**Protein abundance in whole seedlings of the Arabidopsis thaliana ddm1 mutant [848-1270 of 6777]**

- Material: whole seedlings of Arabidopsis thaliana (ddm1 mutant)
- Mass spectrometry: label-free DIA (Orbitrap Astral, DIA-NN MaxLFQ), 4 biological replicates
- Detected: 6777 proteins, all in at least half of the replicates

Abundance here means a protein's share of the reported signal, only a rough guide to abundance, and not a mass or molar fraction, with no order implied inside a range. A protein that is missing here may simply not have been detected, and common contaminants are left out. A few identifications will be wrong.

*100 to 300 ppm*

| Symbol | Protein |
| --- | --- |
| ABCI6 | ABC transporter I family member 6, chloroplastic |
| ACO4 | 1-aminocyclopropane-1-carboxylate oxidase 4 |
| ACX2 | Acyl-coenzyme A oxidase 2, peroxisomal |
| ADF2 | Actin-depolymerizing factor 2 |
| AGAL3 | Alpha-galactosidase 3 |
| AGD6 | Probable ADP-ribosylation factor GTPase-activating protein AGD6 |
| AHA1 | ATPase 1, plasma membrane-type |
| AHA2 | ATPase 2, plasma membrane-type |
| AKR2B | Ankyrin repeat domain-containing protein 2B |
| ALATS | Alanine--tRNA ligase |
| ALY3 | THO complex subunit 4C |
| AOC2 | Allene oxide cyclase 2, chloroplastic |
| AP5M | AP-5 complex subunit mu |
| APS4 | ATP sulfurylase 4, chloroplastic |
| ASD1 | Alpha-L-arabinofuranosidase 1 |
| ASP3 | Aspartate aminotransferase 3, chloroplastic |
| At1g04420 | NAD(P)-linked oxidoreductase superfamily protein |
| At1g09310 | T31J12.3 protein |
| At1g09640 | Probable elongation factor 1-gamma 1 |
| At1g19880 | Regulator of chromosome condensation (RCC1) family protein |
| At1g23190 | Probable phosphoglucomutase, cytoplasmic 1 |
| At1g29090 | Cysteine proteinases superfamily protein |
| At1g29660 | GDSL esterase/lipase At1g29660 |
| At1g29670 | GDSL esterase/lipase At1g29670 |
| At1g29880 | Glycine--tRNA ligase, mitochondrial 1 |
| At1g33590 | Leucine-rich repeat (LRR) family protein |
| At1g52600 | Signal peptidase complex catalytic subunit SEC11 |
| At1g54780 | UPF0603 protein At1g54780, chloroplastic |
| At1g60000 | AT1G60000 protein |
| At1g60710 | Probable aldo-keto reductase 4 |
| At1g65010 | Putative WEB family protein At1g65010, chloroplastic |
| At1g75280 | Isoflavone reductase homolog P3 |
| At1g78820 | EP1-like glycoprotein 1 |
| At2g04520 | Eukaryotic translation initiation factor 4C |
| At2g19940 | Probable N-acetyl-gamma-glutamyl-phosphate reductase, chloroplastic |
| At2g20690 | Riboflavin synthase |
| At2g21160 | Translocon-associated protein subunit alpha |
| At2g22230 | 3-hydroxyacyl-[acyl-carrier-protein] dehydratase |
| At2g31390 | Probable fructokinase-1 |
| At2g34040 | Apoptosis inhibitory protein 5 (API5) |
| At2g43610 | Endochitinase At2g43610 |
| At2g45990 | AT2G45990 protein |
| At3g02730 | Thioredoxin F1, chloroplastic |
| At3g07660 | Flocculation protein (DUF1296) |
| At3g08943 | ARM repeat superfamily protein |
| At3g12345 | FKBP-type peptidyl-prolyl cis-trans isomerase |
| At3g15610 | Serine-threonine kinase receptor-associated protein |
| At3g15980 | Coatomer subunit beta'-3 |
| At3g17020 | AT3g17020/K14A17_14 |
| At3g20370 | AT3g20370/MQC12_13 |
| At3g24170 | Glutathione reductase, cytosolic |
| At3g52300 | ATP synthase subunit d, mitochondrial |
| At3g52990 | Pyruvate kinase |
| At3g60450 | Phosphoglycerate mutase family protein |
| At3g62360 | Carbohydrate-binding-like fold |
| At4g02530 | Thylakoid lumenal 16.5 kDa protein, chloroplastic |
| At4g18810 | At4g18810 |
| At4g25900 | glucose-6-phosphate 1-epimerase |
| AT4TE18470.D__longsense__AT4TE18470.D.1: |  |
| At5g10160 | 3-hydroxyacyl-[acyl-carrier-protein] dehydratase |
| At5g10920 | Argininosuccinate lyase, chloroplastic |
| At5g13450 | ATP synthase subunit O, mitochondrial |
| At5g27470 | Serine--tRNA ligase, cytoplasmic |
| At5g48480 | Uncharacterized protein At5g48480 |
| At5g52840 | Probable NADH dehydrogenase [ubiquinone] 1 alpha subcomplex subunit 5, mitochondrial |
| At5g53140 | Probable protein phosphatase 2C 76 |
| At5g56260 | Putative 4-hydroxy-4-methyl-2-oxoglutarate aldolase 3 |
| At5g65840 | Thioredoxin superfamily protein |
| ATPC | ATP synthase subunit gamma, mitochondrial |
| BCAT3 | Branched-chain-amino-acid aminotransferase 3, chloroplastic |
| BETAB-AD | Beta-adaptin-like protein B |
| BGAL9 | Beta-galactosidase 9 |
| BGLU21 | Beta-glucosidase 21 |
| BGLU22 | Beta-glucosidase 22 |
| BIP3 | Heat shock 70 kDa protein BIP3 |
| BLP3 | AT3g56130/F18O21_90 |
| BPA1 | Binding partner of ACD11 1 |
| BXL2 | Probable beta-D-xylosidase 2 |
| BZIP61 | Basic leucine zipper 61 |
| CAP1 | Cyclase-associated protein 1 |
| CARB | Carbamoyl phosphate synthase arginine-specific large chain, chloroplastic |
| CBBY | CBBY-like protein |
| CBR2 | NADH-cytochrome b5 reductase-like protein |
| CCT3 | T-complex protein 1 subunit gamma |
| CCT6A | T-complex protein 1 subunit zeta 1 |
| CCT8 | T-complex protein 1 subunit theta |
| CLPP3 | ATP-dependent Clp protease proteolytic subunit 3, chloroplastic |
| CLPP4 | ATP-dependent Clp protease proteolytic subunit 4, chloroplastic |
| CLPX1 | CLP protease regulatory subunit CLPX1, mitochondrial |
| COX5B-1 | Cytochrome c oxidase subunit 5b-1, mitochondrial |
| COX6B-1 | Cytochrome c oxidase subunit 6b-1 |
| CP12-2 | Calvin cycle protein CP12-2, chloroplastic |
| CP33C | At4g09040 |
| CPN10-2 | 10 kDa chaperonin 2, chloroplastic |
| CRT2 | Calreticulin-2 |
| CSD1 | Superoxide dismutase [Cu-Zn] 1 |
| CSD2 | Superoxide dismutase [Cu-Zn] 2, chloroplastic |
| CYP20-1 | Peptidyl-prolyl cis-trans isomerase CYP20-1 |
| CYP37 | Peptidyl-prolyl cis-trans isomerase CYP37, chloroplastic |
| CYP73A5 | Trans-cinnamate 4-monooxygenase |
| CYP74A | Allene oxide synthase, chloroplastic |
| CYSD1 | Bifunctional L-3-cyanoalanine synthase/cysteine synthase D1 |
| CYTB5-D | Cytochrome B5 isoform D |
| CYTC-1 | Cytochrome c-1 |
| DEGP1 | Protease Do-like 1, chloroplastic |
| DEGP2 | Protease Do-like 2, chloroplastic |
| DEGP8 | Protease Do-like 8, chloroplastic |
| DHDPS1 | 4-hydroxy-tetrahydrodipicolinate synthase 1, chloroplastic |
| DIT1 | Dicarboxylate transporter 1, chloroplastic |
| DJ1B | Protein DJ-1 homolog B |
| DRP2B | Dynamin-2B |
| DSK2B | Ubiquitin domain-containing protein DSK2b |
| DVR | Divinyl chlorophyllide a 8-vinyl-reductase, chloroplastic |
| DXR | 1-deoxy-D-xylulose 5-phosphate reductoisomerase, chloroplastic |
| E1 ALPHA | Pyruvate dehydrogenase E1 component subunit alpha-1, mitochondrial |
| EIF(ISO)4G1 | Eukaryotic translation initiation factor isoform 4G-1 |
| EIF(ISO)4G2 | Eukaryotic translation initiation factor isoform 4G-2 |
| EIF3G1 | Eukaryotic translation initiation factor 3 subunit G |
| EIF4A1 | Eukaryotic initiation factor 4A-1 |
| EIF4G | Eukaryotic translation initiation factor 4G |
| EMB1467 | NADH dehydrogenase [ubiquinone] iron-sulfur protein 1, mitochondrial |
| EMB86 | Alanine--tRNA ligase, chloroplastic/mitochondrial |
| ENODL17 | Early nodulin-like protein 17 |
| EPSIN2 | Clathrin interactor EPSIN 2 |
| ERD10 | Dehydrin ERD10 |
| ERD15 | Protein EARLY RESPONSIVE TO DEHYDRATION 15 |
| EXL2 | Protein EXORDIUM-like 2 |
| F15G16.210 | Eukaryotic aspartyl protease family protein |
| F18E5.200 | AT4g21580/F18E5_200 |
| F20M13.250 | AT4g38690/F20M13_250 |
| F4F15.340 | AT3g52230/F4F15_340 |
| FD2 | Ferredoxin-2, chloroplastic |
| FDH1 | Formate dehydrogenase, chloroplastic/mitochondrial |
| FER3 | Ferritin-3, chloroplastic |
| FIB2 | rRNA 2'-O-methyltransferase fibrillarin 2 |
| FKBP62 | Peptidyl-prolyl cis-trans isomerase FKBP62 |
| FLA1 | Fasciclin-like arabinogalactan protein 1 |
| FOLD2 | Bifunctional protein FolD 2 |
| FTSH4 | ATP-dependent zinc metalloprotease FTSH 4, mitochondrial |
| FTSH8 | ATP-dependent zinc metalloprotease FTSH 8, chloroplastic |
| GAD2 | Glutamate decarboxylase 2 |
| GAMMACA2 | Gamma carbonic anhydrase 2, mitochondrial |
| GATB | Glutamyl-tRNA(Gln) amidotransferase subunit B, chloroplastic/mitochondrial |
| GDI1 | Guanosine nucleotide diphosphate dissociation inhibitor 1 |
| GEP | Probable glutamyl endopeptidase, chloroplastic |
| GGAT2 | Glutamate--glyoxylate aminotransferase 2 |
| GH3.17 | Indole-3-acetic acid-amido synthetase GH3.17 |
| GLPK | Glycerol kinase |
| GLU2 | Ferredoxin-dependent glutamate synthase 2, chloroplastic |
| GLX2-2 | Hydroxyacylglutathione hydrolase cytoplasmic |
| GLY3 | Persulfide dioxygenase ETHE1 homolog, mitochondrial |
| GLYR1 | Glyoxylate/succinic semialdehyde reductase 1 |
| GMII | Alpha-mannosidase 2 |
| GPX6 | Probable phospholipid hydroperoxide glutathione peroxidase 6, mitochondrial |
| GRF3 | 14-3-3-like protein GF14 psi |
| GRF6 | 14-3-3-like protein G-BOX factor 14 lambda |
| GRF9 | 14-3-3-like protein GF14 mu |
| GRXS16 | Bifunctional monothiol glutaredoxin-S16, chloroplastic |
| GRXS17 | Monothiol glutaredoxin-S17 |
| GSH1 | Glutamate--cysteine ligase, chloroplastic |
| GSH2 | Glutathione synthetase, chloroplastic |
| GWD1 | Alpha-glucan water dikinase 1, chloroplastic |
| HACL | 2-hydroxyacyl-CoA lyase |
| HBP1 | At1g17100 |
| HDT2 | Histone deacetylase HDT2 |
| HDT3 | Histone deacetylase HDT3 |
| HEME1 | Uroporphyrinogen decarboxylase 1, chloroplastic |
| HLP1 | RNA-binding (RRM/RBD/RNP motifs) family protein |
| HPCA1 | Leucine-rich repeat receptor protein kinase HPCA1 |
| HPD | 4-hydroxyphenylpyruvate dioxygenase |
| IAR4 | Pyruvate dehydrogenase E1 component subunit alpha-2, mitochondrial |
| IDH1 | Isocitrate dehydrogenase [NAD] regulatory subunit 1, mitochondrial |
| IF3-4 | Translation initiation factor IF3-4, chloroplastic |
| IMDH2 | 3-isopropylmalate dehydrogenase 2, chloroplastic |
| ISPF | 2-C-methyl-D-erythritol 2,4-cyclodiphosphate synthase, chloroplastic |
| ISPH | 4-hydroxy-3-methylbut-2-enyl diphosphate reductase, chloroplastic |
| JAL33 | Jacalin-related lectin 33 |
| KJC1 | ADP-glucose pyrophosphorylase family protein |
| KOR | Endoglucanase 25 |
| LARP6A | La-related protein 6A |
| LOX2 | Lipoxygenase 2, chloroplastic |
| LTPG31 | Non-specific lipid transfer protein GPI-anchored 31 |
| LTPG6 | Non-specific lipid transfer protein GPI-anchored 6 |
| MAP1B | Methionine aminopeptidase 1B, chloroplastic |
| MBD10 | Methyl-CpG-binding domain-containing protein 10 |
| MFDX1 | Adrenodoxin-like protein 1, mitochondrial |
| MFP1 | MAR-binding filament-like protein 1 |
| MGH6.2 | Ribosomal protein S5/Elongation factor G/III/V family protein |
| MIK2 | MDIS1-interacting receptor like kinase 2 |
| MLP1 | At1g14950/F10B6_18 |
| MORF9 | Multiple organellar RNA editing factor 9, chloroplastic |
| MOS4 | Pre-mRNA-splicing factor SPF27 homolog |
| MQD19.19 | Aluminum induced protein with YGL and LRDR motifs |
| MSD2 | Superoxide dismutase [Mn] 2, mitochondrial |
| MUA22.2 | Translocon-associated protein subunit beta |
| NAP1;1 | Nucleosome assembly protein 1;1 |
| NAP1;2 | Nucleosome assembly protein 1;2 |
| ndhM | NAD(P)H-quinone oxidoreductase subunit M, chloroplastic |
| NRP2 | NAP1-related protein 2 |
| NSP5 | Thiohydroximate-O-sulfate sulfur/sulfate-lyase (nitrile-forming) NSP5 |
| NTRC | NADPH-dependent thioredoxin reductase 3 |
| NUA | Nuclear-pore anchor |
| OEP161 | Outer envelope pore protein 16-1, chloroplastic |
| OEP37 | Outer envelope pore protein 37, chloroplastic |
| OPR1 | 12-oxophytodienoate reductase 1 |
| OST1B | Dolichyl-diphosphooligosaccharide--protein glycosyltransferase subunit 1B |
| OTC | Ornithine transcarbamylase, chloroplastic |
| P5CSB | Delta-1-pyrroline-5-carboxylate synthase B |
| P67 | Pentatricopeptide repeat-containing protein At4g16390, chloroplastic |
| PAC1 | Proteasome subunit alpha type-4-A |
| PAE7 | Pectin acetylesterase 7 |
| PAP13 | Probable plastid-lipid-associated protein 13, chloroplastic |
| PAP2 | Probable plastid-lipid-associated protein 2, chloroplastic |
| PAP26 | Bifunctional purple acid phosphatase 26 |
| PCAP2 | Plasma membrane-associated cation-binding protein 2 |
| PDF1B | Peptide deformylase 1B, chloroplastic/mitochondrial |
| PDIL1-4 | Protein disulfide isomerase-like 1-4 |
| PEPR1 | Leucine-rich repeat receptor-like protein kinase PEPR1 |
| PER22 | Peroxidase 22 |
| PER3 | Peroxidase 3 |
| PER71 | Peroxidase 71 |
| PETE | Plastocyanin minor isoform, chloroplastic |
| PGD3 | 6-phosphogluconate dehydrogenase, decarboxylating 3, chloroplastic |
| PGMP | Phosphoglucomutase, chloroplastic |
| PGRL1A | PGR5-like protein 1A, chloroplastic |
| PHS2 | Alpha-glucan phosphorylase 2, cytosolic |
| PIP | Proline iminopeptidase |
| PKP1 | Plastidial pyruvate kinase 1, chloroplastic |
| PNP1 | Polyribonucleotide nucleotidyltransferase 1, chloroplastic |
| PNSB1 | Photosynthetic NDH subunit of subcomplex B 1, chloroplastic |
| PPOX1 | Protoporphyrinogen oxidase 1, chloroplastic |
| PRXIIF | Peroxiredoxin-2F, mitochondrial |
| PSAT1 | Phosphoserine aminotransferase 1, chloroplastic |
| PSRP6 | Large ribosomal subunit protein cL38 |
| PTAC17 | At1g80480 |
| PTC52 | Protochlorophyllide-dependent translocon component 52, chloroplastic |
| PTP1 | Protein-tyrosine-phosphatase PTP1 |
| PUMPKIN | Uridylate kinase PUMPKIN, chloroplastic |
| PVA11 | Vesicle-associated protein 1-1 |
| PYRE-F | Uridine 5'-monophosphate synthase |
| RABA1E | Ras-related protein RABA1e |
| RABD2A | Ras-related protein RABD2a |
| RABG3F | Ras-related protein RABG3f |
| RANGAP1 | RAN GTPase-activating protein 1 |
| RBB1 | A-kinase anchor-like protein |
| RBL15 | Rhomboid-like protein 15 |
| RBP45B | Polyadenylate-binding protein RBP45B |
| RBP45C | Polyadenylate-binding protein RBP45C |
| REC2 | Protein REDUCED CHLOROPLAST COVERAGE 2 |
| RGGA | RGG repeats nuclear RNA binding protein A |
| RH11 | DEAD-box ATP-dependent RNA helicase 11 |
| RH7 | DEAD-box ATP-dependent RNA helicase 7 |
| RIQ1 | Wiskott-aldrich syndrome family protein, putative (DUF1118) |
| RPL13D | Large ribosomal subunit protein eL13x |
| RPL18B | Large ribosomal subunit protein eL18y |
| RPL19B | Large ribosomal subunit protein eL19z |
| rpl23-A | Large ribosomal subunit protein uL23cz/uL23cy |
| RPL27C | Large ribosomal subunit protein eL27x |
| RPL32B | Large ribosomal subunit protein eL32y |
| RPL35 | Large ribosomal subunit protein bL35c |
| RPL35A | Large ribosomal subunit protein uL29z |
| RPL35AA | Large ribosomal subunit protein eL33w |
| RPL36C | Large ribosomal subunit protein eL36x |
| RPL7A | Large ribosomal subunit protein uL30z |
| RPL7C | Large ribosomal subunit protein uL30x |
| RPN1A | 26S proteasome non-ATPase regulatory subunit 2 homolog A |
| RPN6 | 26S proteasome non-ATPase regulatory subunit 11 homolog |
| RPN8A | 26S proteasome non-ATPase regulatory subunit 7 homolog A |
| RPP2B | Large ribosomal subunit protein P2y |
| RPS10B | Small ribosomal subunit protein eS10y |
| rps12-A | Small ribosomal subunit protein uS12cz/uS12cy |
| RPS12C | Small ribosomal subunit protein eS12y |
| rps14 | Small ribosomal subunit protein uS14c |
| RPS15AD | Small ribosomal subunit protein uS8x |
| rps18 | Small ribosomal subunit protein bS18c |
| rps2 | Small ribosomal subunit protein uS2c |
| RPS23B | Small ribosomal subunit protein uS12y |
| RPS26A | Small ribosomal subunit protein eS26y |
| RPS27A/RPS27B | Small ribosomal subunit protein eS27z |
| RPS7A | Small ribosomal subunit protein eS7z |
| RPS7B | Small ribosomal subunit protein eS7y |
| RPT1A | 26S proteasome regulatory subunit 7 homolog A |
| RPT5A | 26S proteasome regulatory subunit 6A homolog A |
| SDH1-1 | Succinate dehydrogenase [ubiquinone] flavoprotein subunit 1, mitochondrial |
| SDH5 | Succinate dehydrogenase subunit 5, mitochondrial |
| SEC13B | Protein transport protein SEC13 homolog B |
| SFGH | S-formylglutathione hydrolase |
| SGT1B | Protein SGT1 homolog B |
| SHM3 | Serine hydroxymethyltransferase 3, chloroplastic |
| SKS5 | AT1G76160 protein |
| SNX2A | Sorting nexin 2A |
| SOQ1 | Protein SUPPRESSOR OF QUENCHING 1, chloroplastic |
| SOUL-1 | SOUL heme-binding family protein |
| SOX | Sulfite oxidase |
| SPDSYN2 | Spermidine synthase 2 |
| STR9 | Rhodanese-like domain-containing protein 9, chloroplastic |
| SVR3 | Putative elongation factor TypA-like SVR3, chloroplastic |
| SYNC1 | Asparagine--tRNA ligase, cytoplasmic 1 |
| T22H22.25 | Glycoprotein membrane GPI-anchored |
| T32M21_20 | At5g04420 |
| TATB | Sec-independent protein translocase protein TATB, chloroplastic |
| THFS | Formate--tetrahydrofolate ligase |
| TIL | Temperature-induced lipocalin-1 |
| TPT | Triose phosphate/phosphate translocator TPT, chloroplastic |
| TRA2 | Aldolase-type TIM barrel family protein |
| UGD2 | UDP-glucose 6-dehydrogenase 2 |
| UPP | Uracil phosphoribosyltransferase, chloroplastic |
| VAC14 | Protein VAC14 homolog |
| VAR3 | Zinc finger protein VAR3, chloroplastic |
| VDAC2 | Mitochondrial outer membrane protein porin 2 |
| WIN1 | Acetylornithine aminotransferase, chloroplastic/mitochondrial |
| WPP2 | WPP domain-containing protein 2 |
| XTH7 | Probable xyloglucan endotransglucosylase/hydrolase protein 7 |
| XYL1 | Alpha-xylosidase 1 |

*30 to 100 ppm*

| Symbol | Name |
| --- | --- |
| AIR12 | Auxin-induced in root cultures protein 12 |
| AKHSDH2 | Bifunctional aspartokinase/homoserine dehydrogenase 2, chloroplastic |
| ALY1 | THO complex subunit 4A |
| ANN1 | Annexin D1 |
| ASE2 | Amidophosphoribosyltransferase 2, chloroplastic |
| At1g01800 | AT1G01800 protein |
| At1g06690 | Uncharacterized oxidoreductase At1g06690, chloroplastic |
| At1g08110 | Lactoylglutathione lyase |
| At1g16080 | Nuclear protein |
| At1g16350 | Inosine-5'-monophosphate dehydrogenase 2 |
| At1g18270 | Ketose-bisphosphate aldolase class-II family protein |
| At1g21500 | F24J8.11 protein |
| At1g22410 | Phospho-2-dehydro-3-deoxyheptonate aldolase |
| At1g33040 | Nascent polypeptide-associated complex subunit alpha-like protein 5 |
| At1g54220 | Dihydrolipoyllysine-residue acetyltransferase component 3 of pyruvate dehydrogenase complex, mitochondrial |
| At1g60420 | Probable nucleoredoxin 1 |
| At1g74260 | Probable phosphoribosylformylglycinamidine synthase, chloroplastic/mitochondrial |
| At2g40660 | Nucleic acid-binding, OB-fold-like protein |
| At3g07470 | AT3g07470/F21O3_18 |
| At3g11710 | Lysine--tRNA ligase, cytoplasmic |
| At3g13860 | Chaperonin CPN60-like 2, mitochondrial |
| At3g16760 | At3g16760 |
| At3g18760 | Translation elongation factor EF1B/ribosomal protein S6 family protein |
| At3g47560 | Alpha/beta-Hydrolases superfamily protein |
| At4g12130 | Putative transferase At4g12130, mitochondrial |
| At4g17560 | Large ribosomal subunit protein bL19cz |
| At4g36195 | Prolyl carboxypeptidase like protein |
| At5g01300 | PEBP (Phosphatidylethanolamine-binding protein) family protein |
| At5g01750 | Protein LURP-one-related 15 |
| At5g08530 | NADH dehydrogenase [ubiquinone] flavoprotein 1, mitochondrial |
| At5g35170 | Adenylate kinase 5, chloroplastic |
| BCAT2 | Branched-chain-amino-acid aminotransferase 2, chloroplastic |
| BGAL1 | Beta-galactosidase 1 |
| BGLC1 | Beta-D-glucan exohydrolase-like protein |
| CLPR1 | ATP-dependent Clp protease proteolytic subunit-related protein 1, chloroplastic |
| COQ9 | Ubiquinone biosynthesis protein |
| CSP4 | Cold shock domain-containing protein 4 |
| CXE13 | Probable carboxylesterase 13 |
| CYOP | Probable cytosolic oligopeptidase A |
| CYS6 | Cysteine proteinase inhibitor 6 |
| CYTB5-E | Cytochrome b5 isoform E |
| DAPB1 | 4-hydroxy-tetrahydrodipicolinate reductase 1, chloroplastic |
| EIF2B | Eukaryotic translation initiation factor 2 subunit beta |
| ENO1 | Enolase 1, chloroplastic |
| FC2 | Ferrochelatase-2, chloroplastic |
| FKBP16-3 | Peptidyl-prolyl cis-trans isomerase FKBP16-3, chloroplastic |
| FRO1 | NADH dehydrogenase [ubiquinone] iron-sulfur protein 4, mitochondrial |
| FSD2 | Superoxide dismutase [Fe] 2, chloroplastic |
| G6PD1 | Glucose-6-phosphate 1-dehydrogenase 1, chloroplastic |
| GAL1 | Galactokinase |
| GATA | Glutamyl-tRNA(Gln) amidotransferase subunit A, chloroplastic/mitochondrial |
| GC6 | Golgin candidate 6 |
| GET3B | ATPase GET3B |
| HIPP25 | Heavy metal-associated isoprenylated plant protein 25 |
| HISN1A | ATP phosphoribosyltransferase 1, chloroplastic |
| HMT-2 | Homocysteine S-methyltransferase 2 |
| HPR2 | Glyoxylate/hydroxypyruvate reductase A HPR2 |
| HSP90-6 | Heat shock protein 90-6, mitochondrial |
| IDH5 | Isocitrate dehydrogenase [NAD] catalytic subunit 5, mitochondrial |
| IMDH3 | 3-isopropylmalate dehydrogenase 3, chloroplastic |
| LAP2 | Leucine aminopeptidase 2, chloroplastic |
| LTP2 | Non-specific lipid-transfer protein 2 |
| MBF1B | Multiprotein-bridging factor 1b |
| MEBL | Membrane protein of ER body-like protein |
| NADP-ME1 | NADP-dependent malic enzyme 1 |
| NAGK | Acetylglutamate kinase, chloroplastic |
| NRP1 | NAP1-related protein 1 |
| NTF2A | Nuclear transport factor 2A |
| NTF2B | Nuclear transport factor 2B |
| OEP24B | Outer envelope pore protein 24B, chloroplastic |
| OSM34 | Osmotin-like protein OSM34 |
| OVA6 | Proline--tRNA ligase, chloroplastic/mitochondrial |
| PCK1 | Phosphoenolpyruvate carboxykinase (ATP) 1 |
| PCNA | Proliferating cellular nuclear antigen 1 |
| PICC | Early endosome antigen |
| PIN1 | Peptidyl-prolyl cis-trans isomerase Pin1 |
| PIP2-2 | Aquaporin PIP2-2 |
| PMM | Phosphomannomutase |
| PPDK | Pyruvate, phosphate dikinase 1, chloroplastic |
| PPL1 | PsbP-like protein 1, chloroplastic |
| PSBR | Photosystem II 10 kDa polypeptide, chloroplastic |
| PYD1 | Dihydropyrimidine dehydrogenase (NADP(+)), chloroplastic |
| RACK1B | Small ribosomal subunit protein RACK1y |
| RH20 | DEAD-box ATP-dependent RNA helicase 20 |
| RIDA | Reactive Intermediate Deaminase A, chloroplastic |
| RPL10 | Large ribosomal subunit protein uL10c |
| RPS4B | Small ribosomal subunit protein eS4y |
| RS31 | Serine/arginine-rich splicing factor RS31 |
| SAHH2 | Adenosylhomocysteinase 2 |
| SBP1 | Selenium-binding protein 1 |
| SBT1.4 | Subtilisin-like protease SBT1.4 |
| SKD1 | Protein SUPPRESSOR OF K(+) TRANSPORT GROWTH DEFECT 1 |
| SMB | Small nuclear ribonucleoprotein-associated protein |
| SS1 | Starch synthase 1, chloroplastic/amyloplastic |
| STR1 | Thiosulfate/3-mercaptopyruvate sulfurtransferase 1, mitochondrial |
| SUFE1 | SufE-like protein 1, chloroplastic/mitochondrial |
| TIC62 | Protein TIC 62, chloroplastic |
| TIF3A1 | Eukaryotic translation initiation factor 3 subunit A |
| TIF3B1 | Eukaryotic translation initiation factor 3 subunit B |
| TIF3C1 | Eukaryotic translation initiation factor 3 subunit C |
| TRM9 | tRNA (carboxymethyluridine(34)-5-O)-methyltransferase |
| TRR14 | At4g10300 |
| TSB1 | Tryptophan synthase beta chain 1, chloroplastic |
| UAH | Ureidoglycolate hydrolase |
| UBP13 | Ubiquitin C-terminal hydrolase 13 |
| UVR8 | Ultraviolet-B receptor UVR8 |
| UXS3 | UDP-glucuronic acid decarboxylase 3 |
| VAMP721 | Vesicle-associated membrane protein 721 |
| VSR7 | Vacuolar-sorting receptor 7 |